**Homo sapiens Potassium/sodium hyperpolarization-activated cyclic nucleotide-gated channel 3 (HCN3)**

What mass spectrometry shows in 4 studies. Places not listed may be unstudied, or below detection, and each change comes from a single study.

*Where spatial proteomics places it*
• plasma membrane  iNeurons

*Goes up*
• cortical organoids (IDMA medium) vs undifferentiated iPSCs, in 10-week cortical organoids differentiated from human induced pluripotent stem cells vs human induced pluripotent stem cells (UCLiOO017-A-1 line): quantified only in IDMA organoid (n=3)
• day 7 of neuronal induction vs undifferentiated iPSCs, in human iPSC-derived cells carrying doxycycline-inducible NGN2, cultured feeder-free: quantified only in Day 7 neurons (n=3)
• day 14 of neuronal induction vs undifferentiated iPSCs, in human iPSC-derived cells carrying doxycycline-inducible NGN2, cultured feeder-free: quantified only in Day 14 neurons (n=3)
• day 10 of neuronal differentiation vs undifferentiated iPSCs, in human KOLF2.1J iPSCs differentiated into neurons in culture: quantified only in day 10 (n=5)
• day 14 of neuronal differentiation vs undifferentiated iPSCs, in human KOLF2.1J iPSCs differentiated into neurons in culture: quantified only in day 14 (n=5)
• day 21 of neuronal differentiation vs undifferentiated iPSCs, in human KOLF2.1J iPSCs differentiated into neurons in culture: quantified only in day 21 (n=5)
• day 28 of neuronal differentiation vs undifferentiated iPSCs, in human KOLF2.1J iPSCs differentiated into neurons in culture: quantified only in day 28 (n=5)